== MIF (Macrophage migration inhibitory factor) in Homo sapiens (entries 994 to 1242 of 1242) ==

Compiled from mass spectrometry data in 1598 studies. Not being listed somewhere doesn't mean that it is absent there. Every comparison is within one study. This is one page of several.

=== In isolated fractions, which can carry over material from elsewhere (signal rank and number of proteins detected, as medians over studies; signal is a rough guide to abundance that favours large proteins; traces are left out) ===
SiHa cells, cytoplasm; rank 340 of 2200 (1 study)
foreskin fibroblasts, cytoplasm; rank 560 of 5900 (1 study)
HCT116 cells, nucleoli; rank 230 of 970 (1 study)
trophectoderm stem cells, extracellular vesicles; rank 350 of 2300 (1 study)
NGP cells, plasma membrane; rank 560 of 5500 (1 study)
A549 cells, late endosomes (Homo sapiens with Influenza A virus); rank 640 of 7200 (1 study)
kidney tubulointerstitium, extracellular matrix-enriched fraction; rank 300 of 1500 (1 study)
frontal cortex, high-speed pellet; rank 250 of 1100 (1 study)
HCT116 cells, extracellular vesicles; rank 270 of 1200 (2 studies, 170 to 370)
16HBE14o- cells, microvesicles; rank 480 of 3800 (1 study)
16HBE14o- cells, extracellular vesicles; rank 220 of 830 (1 study)
lung, insoluble fraction; rank 290 of 1400 (1 study)
OVCAR-8 cells, cell surface; rank 290 of 1300 (1 study)
neuroblastoma xenograft, plasma membrane; rank 520 of 4300 (1 study)
HEK293F cells, sucrose cushion pellet; rank 360 of 2000 (1 study)
saliva, extracellular vesicles; rank 280 of 1100 (1 study)
K562 cells, mitochondria soluble fraction; rank 390 of 2200 (1 study)
A549 cells, early endosomes (Homo sapiens with Influenza A virus); rank 710 of 7400 (1 study)
adipocytes, culture medium; rank 330 of 1600 (1 study)
MDA-MB-231 cells, culture medium; rank 410 of 2300 (2 studies, 290 to 530)
pancreatic cancer cells, culture medium; rank 310 of 1300 (1 study)
caudate nucleus, extracellular vesicles; rank 250 of 840 (1 study)
white matter, extracellular vesicles; rank 540 of 3500 (1 study)
PLB-985 cells, extracellular vesicles (Homo sapiens with Aspergillus fumigatus); rank 350 of 1500 (1 study)
NLF cells, plasma membrane; rank 610 of 4300 (1 study)
HCT116 cells, nucleus; rank 600 of 4100 (2 studies, 300 to 910)
brain microvascular endothelial cells, extracellular vesicles (Homo sapiens with Escherichia coli); rank 330 of 1200 (1 study)
WI-26 fibroblasts, culture medium; rank 430 of 2000 (1 study)
SU-DHL-5 cells, chromatin; rank 570 of 3400 (1 study)
MM.1S cells, cell surface; rank 530 of 2900 (1 study)
HEK293T cells, culture medium; rank 390 of 1600 (1 study)
MEG-01 cells, secretome; rank 480 of 2300 (1 study)
pancreatic cancer stem cells, culture medium; rank 380 of 1400 (1 study)
NCI-H358 cells in decellularized lung scaffold, extracellular matrix extract (Homo sapiens with Rattus norvegicus); rank 570 of 3000 (1 study)
HEK293 cells, nucleoplasm; rank 640 of 3700 (2 studies, 420 to 850)
KG-1a cells, SMA-resistant membranes; rank 540 of 2700 (1 study)
NCI-H358 tumoroids, extracellular matrix extract; rank 540 of 2500 (1 study)
pancreatic cancer cell lines, culture medium; rank 590 of 2900 (2 studies, 67 to 1100)
HNSCC cell lines, culture medium; rank 600 of 3000 (1 study)
N/TERT keratinocytes, cell surface; rank 590 of 2800 (1 study)
NCCIT cells, membranes; rank 650 of 3400 (1 study)
lung, extracellular vesicles; rank 490 of 1800 (1 study)
PLB-985 cells, extracellular vesicles; rank 440 of 1500 (1 study)
HEK293T cells, extracellular vesicles; rank 540 of 2100 (3 studies, 530 to 1100)
ARPE-19 cells, extracellular vesicles; rank 490 of 1700 (1 study)
liver, low-speed pellet; rank 760 of 3600 (1 study)
COLO 205 cells, extracellular vesicles; rank 580 of 2100 (1 study)
virions (Human betaherpesvirus 5 with Homo sapiens); rank 670 of 2800 (1 study)
kidney organoids, cellular fraction; rank 830 of 4100 (1 study)
MDA-MB-231 cells, membranes; rank 860 of 4300 (1 study)
glomerulus, cellular fraction; rank 620 of 2300 (1 study)
U2OS cells, microtubule-enriched residue; rank 700 of 2800 (1 study)
LoVo cells, extracellular vesicles; rank 590 of 2000 (1 study)
kidney organoids, extracellular matrix; rank 790 of 3500 (1 study)
U2OS cells, mitochondrial membranes; rank 810 of 3600 (1 study)
hippocampus, RIPA buffer extract; rank 880 of 4200 (1 study)
MOLM-14 cells, extracellular vesicles; rank 750 of 2800 (1 study)
IMR-5 cells, plasma membrane; rank 950 of 4500 (1 study)
MDA-MB-231 cells, nucleus; rank 980 of 4600 (1 study)
brain white matter, myelin; rank 1100 of 4600 (1 study)
lung cancer cell lines, culture medium; rank 1100 of 4100 (1 study)
liver, microsomes; rank 1100 of 3800 (1 study)
IMR-90 cells, insoluble fraction; rank 1600 of 7300 (1 study)
angular gyrus, sarkosyl-insoluble fraction; rank 1800 of 7500 (1 study)
NB-EBC1 cells, plasma membrane; rank 1500 of 5000 (1 study)

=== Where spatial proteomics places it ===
cytosol; U2OS cells, NCI-H2009 cells, Flp-In 293 cells, HEK293 cells, SGBS adipocytes, SGBS preadipocytes, iNeurons, HaCaT cells, CFBE41o- cells, A549 cells

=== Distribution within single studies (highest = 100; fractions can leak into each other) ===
haematopoietic and lymphoid cancer cell lines 100, stomach cancer cell lines 56, prostate cancer cell lines 53, skin cancer cell lines 52, down to biliary tract cancer cell lines 23
hCMEC/D3 cells crude membranes 100, hCMEC/D3 cells plasma membrane 95, HBMEC/ciB cells plasma membrane 55, HBMEC/ciB cells crude membranes 48
HCC1569 cells 100, LCC2 cells 92, SK-BR-3 cells 74, MCF7 cells 74, down to HCC1187 cells 56
HCC1419 cells 100, HCC1143 cells 92, HCC38 cells 71, T47D cells 68, down to CAL-51 cells 37
Caki-2 cells 100, A-498 cells 67, ACHN cells 47, Caki-1 cells 33, down to ECRF24 cells 22
KG-1a cells 100, Kasumi-1 cells 92, ME-1 cells 88, PLB-985 cells 82, down to Mono-Mac-6 cells 32
SK-MEL-1 cells 100, G-361 cells 88, SH-4 cells 59, A375 cells 52, down to RPMI-7951 cells 41
COR-L24 cells 100, TT cells 68, SU.86.86 cells 25, KYSE-270 cells 19
MIA PaCa-2 cells 100, AsPC-1 cells 68, Hs 766T cells 66, PL45 cells 37
embryonic stem cells 100, 2102Ep cells 66, foreskin fibroblasts 49
Caco-2 cells membranes 100, PNT2 cells membranes 36, SK-BR-3 cells membranes 32
MKN cells 100, NUGC cells 13
pelvis 100, skull 51, vertebra 49
HEK293T cells 100, RPE1 cells 47, HCT116 cells 44, U2OS cells 29
Hep3B cells 100, HuH-1 cells 98, PLC/PRF/5 cells 80, SNU-387 cells 76, down to Huh7 cells 34
MCF7 cells 100, A431 cells 93, NCI-H2030 cells 90, NCI-H1975 cells 80, down to Jurkat cells 17
HPAC cells 100, Panc 10.05 cells 66, PANC-1 cells 60, AsPC-1 cells 54, down to SW1990 cells 37
Hep3B cells 100, HuH-1 cells 99, PLC/PRF/5 cells 80, SNU-387 cells 75, down to PH5CM-LTb1 cells 32
NCI-H1975 cells culture medium 100, NCI-H1437 cells culture medium 61, NCI-H23 cells culture medium 41
SH-SY5Y cells 100, NBL-S cells 89, NLF cells 38
GIN8 cells 100, GIN28 cells 94, astrocytes 66, GIN31 cells 46
GIN28 cells membranes 100, GIN8 cells membranes 73, astrocytes membranes 54, GIN31 cells membranes 42
pancreatic stellate cells 100, PANC-1 cells 20, PANC-1 and stellate cell co-culture 19
CaOV3 cells 100, KURAMOCHI cells 60, OVSAHO cells 47, IGROV1 cells 44, down to SK-OV-3 cells 22
fractions of neural stem cells: cytosol 100, whole 87, nucleus 21

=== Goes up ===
human 22Rv1 prostate cancer cells vs human RWPE-1 benign prostate epithelial cells; 22Rv1 prostate cancer cells vs benign RWPE-1 cells, both in MEM: 2.7x (n=3)
human A549 cells; influenza A virus infection (18 h) vs mock: 2.1x (n=3)
human A673 Ewing sarcoma cells; 3D culture vs 2D adherent culture, control shGFP cells: 1.5x (n=3)
chromatin fraction of human BLaER1 cells; 24 h after induction vs uninduced, both DMSO vehicle: 1.8x (n=3)
large extracellular vesicles isolated from blood plasma of healthy adults; 7 days storage vs immediate processing, citrate tube: 3.2x (n=3)
cultured human bone marrow mesenchymal stem cells; anoxia vs 20% oxygen: 2x (n=3)
cultured human bone marrow mesenchymal stem cells; ischemia vs 20% oxygen: 2x (n=3)
surgically resected breast tissue from patients with triple-negative breast cancer; triple-negative breast tumor vs matched adjacent non-tumor tissue: 2x (n=9)
human C3A hepatocellular carcinoma cells; 3D culture vs 2D culture: 1.6x (n=3)
human Calu-3 cells; SARS-CoV-2 infection (24 h) vs mock: 2.1x (n=3)
human cerebral organoids derived from stem cells; day 43 vs day 0 of differentiation: 1.5x (n=4)
human cerebral organoids derived from stem cells; day 70 vs day 0 of differentiation: 1.9x (n=4)
human cerebral organoids derived from stem cells; day 120 vs day 0 of differentiation: 2x (n=4)
cerebrospinal fluid from human patients; subarachnoid hemorrhage vs control: 1.7x (n=4)
formalin-fixed paraffin-embedded tissue from colorectal cancer patients; primary colorectal cancer tumour vs normal colon tissue: 1.6x (n=16)
cultured human cells (FamC set); Torin vs DMSO: 1.4x (n=4)
human EW-7 Ewing sarcoma cells with doxycycline-inducible EWSR1-FLI1 shRNA; doxycycline-induced EWSR1-FLI1 knockdown vs untreated: 1.5x (n=3)
human HCC827 lung adenocarcinoma cells; gefitinib-resistant HCC827/GR vs parental HCC827: 1.6x (n=3)
human HCT116 colorectal cancer cells; CSC-enriched spheroids in serum-free 3D culture vs adherent parental cells in serum-containing medium: 2x (n=3)
human FreeStyle 293-F (HEK293) suspension cells; AAV5 triple transfection (72 h) vs mock transfection: 1.5x (n=3)
extracellular vesicles from human HEK-293T cells; TSPAN2 overexpression vs CD63 overexpression: 1.8x (n=3)
human HEK293T cells; DMAC1 knockout vs wild type: 1.6x (n=3)
CD34-positive hematopoietic stem cells from mobilized peripheral blood of healthy donors, expanded in vitro; 14 days on 3D PDMS scaffolds vs day 0: 1.7x (n=4)
culture medium of differentiated human HepaRG cells; 5 µM tebufenpyrad (24 h) vs DMSO solvent control: 1.7x (n=3)
culture medium of differentiated human HepaRG cells; 10 µM tebufenpyrad (24 h) vs DMSO solvent control: 1.9x (n=3)
hepatic progenitor cells (day 9 of differentiation) derived from human embryonic stem cells; HNF4A DNA-binding domain deletion vs wild type, at day 9: 2.1x (n=4)
immature hepatocytes (day 16 of differentiation) derived from human embryonic stem cells; HNF4A DNA-binding domain deletion vs wild type, at day 16: 2x (n=4)
human HT29 colorectal cancer cells; PHD2 and GSTP1 double knockout vs control: 1.7x (n=3)
NP-40-insoluble fraction of human IMR90 lung fibroblasts; replicative senescent vs proliferative: 1.6x (n=4)
proliferative early-passage human IMR90 lung fibroblasts; Inflachromene (5 days) vs untreated: 1.7x (n=3)
H9 human embryonic stem cells differentiating into induced neurons by NGN2 induction; day 1 vs day 0 of neuronal differentiation: 1.4x (n=2)
H9 human embryonic stem cells differentiating into induced neurons by NGN2 induction; day 2 vs day 0 of neuronal differentiation: 1.7x (n=2)
H9 human embryonic stem cells differentiating into induced neurons by NGN2 induction; day 4 vs day 0 of neuronal differentiation: 1.5x (n=2)
H9 human embryonic stem cells differentiating into induced neurons by NGN2 induction; day 10 vs day 0 of neuronal differentiation: 1.3x (n=2)
preterm infant-derived intestinal epithelial organoid monolayers; live pathobiont cocktail (24 h) vs no treatment: 2x (n=3)
human iPSC-derived cardiomyocytes; day 60 vs day 5 of maturation, wild type: 2.8x (n=3)
human induced pluripotent stem cells differentiated into keratinocytes in culture; passage 0 vs day 17 of differentiation: 1.6x (n=5)
human KOLF2.1J iPSCs differentiated into neurons in culture; day 14 of neuronal differentiation vs undifferentiated iPSCs: 1.6x (n=5)
adjacent non-tumour kidney tissue from patients with chromophobe renal cell carcinoma; chromophobe renal cell carcinoma tumour vs adjacent healthy kidney tissue: 2.1x (n=10)
kidney organoids differentiated from human induced pluripotent stem cells; day 34 vs day 22 of differentiation: 2.2x (n=3)
immortalized human KM155C25 skeletal muscle satellite cells; differentiation day 4 (96 h) vs proliferating myoblasts (day -1): 1.3x (n=3)
human LNCaP prostate cancer cells vs human RWPE-1 benign prostate epithelial cells; LNCaP prostate cancer cells vs benign RWPE-1 cells, both in MEM: 4x (n=3)
human LUHMES cells differentiated towards neurons in culture; day 15 of differentiation vs day 0, wild type: 1.6x (n=3)
lung tissue of non-small cell lung cancer patients; lung tumor vs normal tumor-adjacent tissue: 1.5x (n=25)
WHO grade I meningioma tumour tissue from patients; formalin-fixed paraffin-embedded vs fresh frozen preservation: 3.2x (n=8)
formalin-fixed paraffin-embedded pancreas tissue from people; acinar cell carcinoma vs normal: 2x (n=9)
formalin-fixed paraffin-embedded pancreas tissue from people; pancreatoblastoma vs normal: 2x (n=9)
formalin-fixed paraffin-embedded pancreas tissue from people; pancreatic ductal adenocarcinoma vs normal: 1.7x (n=9)
pancreatic cells differentiated in vitro from human embryonic stem cell line HUES8; day 59 duct-like organoids vs day 13 pancreatic progenitors: 1.4x (n=3)
human PC3 prostate cancer cells vs human RWPE-1 benign prostate epithelial cells; PC3 prostate cancer cells vs benign RWPE-1 cells, both in MEM: 2.4x (n=3)
stimulated whole saliva pooled from healthy adult volunteers; pasteurization (65 C, 30 min) vs non-processed: 5.8x (n=3)
vastus lateralis skeletal muscle of adult women; long-term endurance training vs untrained, in women: 1.4x (n=8)
formalin-fixed paraffin-embedded soft tissue sarcoma tumours from patients; leiomyosarcoma vs undifferentiated pleomorphic sarcoma: 1.9x (n=10)
formalin-fixed paraffin-embedded soft tissue sarcoma tumours from patients; synovial sarcoma vs undifferentiated pleomorphic sarcoma: 2x (n=8)
post-mortem middle temporal lobe grey matter from human donors; early-onset Alzheimer's disease vs age-matched cognitively unimpaired younger controls: 2.4x (n=11)
post-mortem middle temporal lobe grey matter from human donors; late-onset Alzheimer's disease vs age-matched cognitively unimpaired older controls: 1.8x (n=31)

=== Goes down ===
migrasomes purified from human 786-O renal carcinoma cells; ITM2B knockdown vs control: 1.5x (n=3)
human ASC/TERT1 adipose-derived mesenchymal stem cells carrying an empty vector; osteogenic induction for 14 days vs growth medium (day 0), mock control cells: 3x (n=3)
human ASC/TERT1 adipose-derived mesenchymal stem cells carrying a control shRNA vector; osteogenic induction for 14 days vs growth medium (day 0), control shRNA cells: 2.8x (n=3)
primary B cells isolated from human peripheral blood and cultured; EBV infection (4 days) vs uninfected: 1.9x (n=3)
primary B cells isolated from human peripheral blood and cultured; EBV infection (7 days) vs uninfected: 1.7x (n=3)
serum from human adults depleted of abundant proteins; 4 months after COVID-19 vs acute phase: 1.5x (n=16)
primary human coronary artery endothelial cells cultured for 7 days; 1% O2 vs 20% O2 for 7 days: 1.7x (n=5)
adipocytes differentiated in culture from stromal vascular fraction cells of human subcutaneous adipose tissue; rosiglitazone vs solvent control: 1.8x (n=7)
esophageal biopsies from humans; Barrett's esophagus vs normal esophagus: 2x (n=5)
human HAP1 wild-type cells; IFNγ vs untreated: 2.6x (n=3)
human HEK293 cells grown on galactose medium; HA-tagged Orf9b expression vs mock, in TOM70 knockdown cells: 1.6x (n=4)
human hematopoietic stem cells cultured ex vivo; day 11 vs day 7 of culture: 3.4x (n=4)
human induced pluripotent stem cells undergoing hepatogenic differentiation; day 20 of HC3X differentiation vs day 0 undifferentiated: 1.7x (n=4)
human HepG2 hepatoma cells; diclofenac vs DMSO vehicle: 1.5x (n=3)
human HepG2 cells; PRMT6 knockout vs none, both in JMJD5 knockout cells: 2x (n=3)
human HepG2 cells; simvastatin (25 µM, 48 h) vs vehicle control: 2.2x (n=3, technical repeats)
human HFF-1 foreskin fibroblasts; HCMV infection (72 h) vs mock, in ZAP knockout cells: 1.6x (n=4)
human HFFF-TERT fibroblasts; MG132 (from 2 h after infection) vs no MG132, in vaccinia virus infection at 12 h: 1.6x (n=3)
human HMC3 microglial cells; Torin2 (24 h) vs DMSO: 1.8x (n=3)
day-12 induced neurons derived from human H9 embryonic stem cells; Torin vs untreated, in quintuple ER-phagy receptor knockout: 1.4x (n=3)
human NGN3-inducible iPSC-derived neurons (NGN3m line) differentiated in culture; day 5 vs day 3 of doxycycline-induced NGN3 differentiation: 1.5x (n=3)
human iPSC-derived (KOLF2.1J) neurons differentiated for 21 days; HSV-1 (MOI 1, 5 days) vs mock infection: 1.8x (n=3)
human Ff-I01 iPSCs differentiated into hepatocyte-like cells in 2D culture; day 7 of differentiation vs day 0 iPSCs: 1.6x (n=3)
human Ff-I01 iPSCs differentiated into hepatocyte-like cells in 2D culture; day 9 of differentiation vs day 0 iPSCs: 2.1x (n=3)
human Ff-I01 iPSCs differentiated into hepatocyte-like cells in 2D culture; day 11 of differentiation vs day 0 iPSCs: 2.6x (n=3)
human Ff-I01 iPSCs differentiated into hepatocyte-like cells in 2D culture; day 13 of differentiation vs day 0 iPSCs: 2.5x (n=3)
human Ff-I01 iPSCs differentiated into hepatocyte-like cells in 2D culture; day 17 of differentiation vs day 0 iPSCs: 4.5x (n=2)
human K029A melanoma cells; chronic BRAF-inhibitor resistant vs parental, both DMSO-treated: 2.3x (n=3)
RIPA-soluble protein fraction of human liver tissue; severe alcohol-related hepatitis vs healthy liver: 1.9x (n=11)
RIPA-soluble protein fraction of human liver tissue; severe alcohol-related hepatitis vs alcohol-related cirrhosis: 1.6x (n=12)
airway cells laser-microdissected from human lung tissue sections; fibrotic uninvolved airways vs non-fibrotic control airways: 2.4x (n=6)
airway cells laser-microdissected from human lung tissue sections; fibrotic honeycomb airways vs non-fibrotic control airways: 2.6x (n=6)
human MIA PaCa-2 pancreatic cancer cells; JPH203 vs untreated: 1.4x (n=3)
human MiaPaCa-2 pancreatic cancer cells; WEHI-092 (10 µM, 24 h) vs DMSO: 1.8x (n=5)
human NB4 promyelocytic leukemia cells differentiated with ATRA for 7 days; SKAP2 knockout vs wild type: 1.7x (n=3)
human PaTu-8902 pancreatic cancer cells; 500 nM brequinar (24 h) vs DMSO: 1.6x (n=3)
human PaTu-8902 pancreatic cancer cells; 500 nM brequinar (7 days) vs DMSO: 1.4x (n=3)
human induced pluripotent stem cell-derived retinal pigment epithelium monolayers; 48 h after enzymatic dissociation vs undissociated monolayer: 1.3x (n=3)
human SH-SY5Y neuroblastoma cells; retinoic acid in 3% FBS for 6 days vs undifferentiated: 1.6x (n=3)
full-thickness skin biopsies from leg wounds of healthy older adults; 2 days after wounding vs 1 day after wounding: 1.5x (n=14)
full-thickness skin biopsies from leg wounds of healthy older adults; 7 days after wounding vs 1 day after wounding: 1.4x (n=14)
skin tape strips from adults with moderate-to-severe atopic dermatitis, abrocitinib arm; abrocitinib 4 weeks vs before treatment, lesional skin: 1.9x (n=11)
human SKOV3-IP1 ovarian cancer cells; 500 nM decitabine vs untreated: 2.1x (n=3)
human SUM159 breast cancer cells; MZ1-resistant vs parental: 1.9x (n=4)
undifferentiated human THP-1 monocytic cells; 20 nm ammonium gold nanoparticles (15 µg/mL, 24 h) vs untreated: 1.6x (n=3)
tumour interstitial fluid from human skin tumour biopsies; squamous cell carcinoma vs basal cell carcinoma: 2.1x (n=7)
human U1 promonocytic cells latently infected with HIV-1; prostratin vs untreated: 1.5x (n=3)
human U1 promonocytic cells latently infected with HIV-1; DON plus prostratin vs untreated: 1.5x (n=3)
culture supernatant of human U937 cells; IDN-6556 added to TNF plus Smac mimetic (7 h): 2.9x (n=4)
secreted proteins in culture medium of human WI-26 fibroblasts; GRASP55 knockout vs wild type: 1.7x (n=4)

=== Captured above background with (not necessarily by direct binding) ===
anti-FLAG pull-downs from human 293 cells transfected with FLAG-AK2 vs anti-FLAG pull-downs from human 293 cells transfected with empty vector; FLAG-AK2 pull-down vs empty vector pull-down, both SDA crosslinked in cells: 8.9x (n=3)
anti-HA pull-downs from human A549 cells expressing HA-tagged viral proteins; HA-SARS-CoV-2 ORF3 pull-down vs control pull-down: 8.7x (n=4)
extracellular vesicles from primary human adipose-derived stem/stromal cells cultured in serum-free medium vs conditioned medium of primary human adipose-derived stem/stromal cells cultured in serum-free medium; extracellular vesicles vs conditioned medium: quantified only in ASC vesicles (n=3)
surface-biotinylated proteins from immortalized human astrocyte cell line; biotin-labelled surface pull-down vs no-biotin control: quantified only in Astro biotin (n=3)
streptavidin pull-downs from human HEK293T cell lysate; Ap3A photoaffinity probe with UV vs beads only: quantified only in Ap3A probe (n=3)
streptavidin pull-downs of biotinylated proteins from human HEK293T cells; APEX2-HspB2 with equimolar HspB3 vs APEX2-NLS control: 2.7x (n=2)
streptavidin pull-downs from paraformaldehyde-fixed human HEK293T cells expressing lamin A, labelled in trans with scFv-APEX2; SunTag-lamin A vs untagged lamin A: 2.4x (n=3)
anti-FLAG pull-downs from human HEK293T cells; NUDT5 Y74F-3xFlag pull-down vs untagged control pull-down: 2.5x (n=3, technical repeats)
anti-His magnetic bead pull-downs from lysates of human Huh7 cells; His-VHHp62 pull-down vs beads without VHHp62: 2.4x (n=3)
RNA-binding protein pull-downs from human Jurkat T cells co-incubated with EVs from RBE cells; EV RNA-tagged pull-down vs control, 1 h co-incubation: 2.6x (n=3)
human L3.6sl pancreatic cancer cells; 3D spheroids (tumor-initiating cell enriched) vs 2D culture: 2.8x (n=2)
pull-downs from a mixed lysate of human Jurkat, MCF-7, MV4-11 and SK-N-BE2 cells; DDR1 pY484 phosphopeptide pull-down vs blocked beads: 3x (n=14, technical repeats)
streptavidin pull-downs from human cells with doxycycline-induced NRAS Q61R expression after 14 days of senescence induction; 673A-Ald probe pull-down vs DMSO no-probe control: 4.7x (n=4)
GFP-Trap pull-downs from human RPE1-hTERT cells expressing GFP-LEO1; GFP-LEO1 pull-down vs blocked beads, UV-irradiated cells: 2.1x (n=4)
surface-biotinylated proteins from human U-87 MG glioblastoma cells; biotin-labelled surface pull-down vs no-biotin control: quantified only in U87 biotin (n=3)
streptavidin pull-downs from human U87MG glioma cells; surface-biotinylated capture vs control capture, hypoxia: 6.1x (n=3)
streptavidin pull-downs from human U87MG glioma cells; endocytosed biotinylated capture vs control capture, hypoxia: 3.1x (n=3)

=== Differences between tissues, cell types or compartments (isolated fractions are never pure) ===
extracellular vesicles isolated by density gradient from postmortem brain tissue of individuals with Alzheimer's disease; density fraction 4 (endo-lysosomal-enriched EVs) vs fraction 1 (plasma membrane-enriched EVs): 3x lower (n=8)
extracellular vesicles isolated by density gradient from postmortem brain tissue of individuals with Alzheimer's disease; density fraction 7 (mitochondria-enriched EVs) vs fraction 4 (endo-lysosomal-enriched EVs): 3.4x lower (n=8)
extracellular vesicles isolated by density gradient from postmortem brain tissue of individuals with Alzheimer's disease; density fraction 8 vs fraction 1: 11x lower (n=5)
Homo sapiens cardiac progenitor cells extracellular vesicles; P1 subpopulation vs unfractionated bulk sEVs: 2.3x higher (n=4)
Homo sapiens cardiac progenitor cells extracellular vesicles; P2 subpopulation vs unfractionated bulk sEVs: 1.8x lower (n=4)
small extracellular vesicles from human cardiac progenitor cell cultures, SEC-separated; P1 vs P2 subpopulation: 4.8x higher (n=4)
Homo sapiens CD4+ T cells; nucleus vs cytosol, resting cells: 5.2x lower (n=3)
Homo sapiens CD4+ T cells; membrane/organelle fraction vs cytosol, resting cells: 3.6x lower (n=3)
cortical brain tissue of healthy adult humans; isolated cerebral vessels vs bulk cortical tissue: 50x lower (n=4)
Homo sapiens cultured cells; nucleus vs cytoplasm in mock-infected cells: 6.9x lower (n=4)
Homo sapiens; embryonic stem cells vs foreskin fibroblasts: 2.1x higher (n=3)
Homo sapiens; foreskin fibroblasts vs H9 embryonic stem cells: 1.3x lower (n=3)
Homo sapiens foreskin fibroblasts; nuclear vs cytoplasmic fraction, mock-infected: 6.1x lower (n=3)
Homo sapiens; tumor cell regions vs cancer-associated fibroblast regions: 1.6x lower (n=3)
Homo sapiens plasma membrane; HBMEC/ciB vs hCMEC/D3 plasma membrane: 1.6x lower (n=3)
Homo sapiens HEK293F cells; nuclear fraction vs cytoplasmic fraction: 4.5x lower (n=4)
Homo sapiens; Huh-7 Lunet hepatoma cells vs HEK293 cells: 3.3x lower (n=4)
Homo sapiens; KURAMOCHI vs CAOV3 cells: 1.7x lower (n=6)
sorted cells of the IDH1-mutant astrocytoma-derived line LGG275 after growth factor withdrawal; CD44-negative GLAST-negative oligodendrocyte-like cells vs CD44-positive GLAST-positive astrocyte-like cells: 2.6x lower (n=3)
Homo sapiens; liver sinusoidal endothelial cells vs hepatocytes: 1.7x lower (n=3)
extracellular vesicles from human MDA-MB-231 breast cancer cells; MoVes vs small EVs: 1.8x higher (n=3)
human neural stem cells; nucleus vs whole cell input: 4x lower (n=4)
human neural stem cells; nucleus vs cytosol: 4.6x lower (n=4)
Homo sapiens; ductal organoids vs exocrine tissue: 4.4x higher (n=2)
Homo sapiens; stroma vs tumor epithelium: 1.5x higher (n=15)
Homo sapiens; PC3 vs 22RV1 cells, both vehicle controls in full medium: 2.9x lower (n=2)
Homo sapiens; SCC-25 cells vs HSC-6 cells: 2.3x lower (n=3)
Homo sapiens; skull vs pelvis: 1.9x lower (n=15)
Homo sapiens; subacromial bursa vs supraspinatus tendon: 2.3x lower (n=7)
human SW480 colorectal cancer cells; small extracellular vesicles vs cell lysate: 2.3x higher (n=3)
human SW480 colorectal cancer cells; large extracellular vesicles vs cell lysate: 2.5x higher (n=3)
human SW620 colorectal cancer cells; small extracellular vesicles vs cell lysate: 2.7x higher (n=3)
human SW620 colorectal cancer cells; large extracellular vesicles vs cell lysate: 3x higher (n=3)
Homo sapiens; type 2 vs type 1 fibres, before training: 2.3x lower (n=4)

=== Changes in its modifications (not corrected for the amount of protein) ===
K78 acetylation (P14174): human HAP1 cells; HDAC3 knockout with catalytically inactive HDAC3 vs wild type: 2.8x lower (n=3)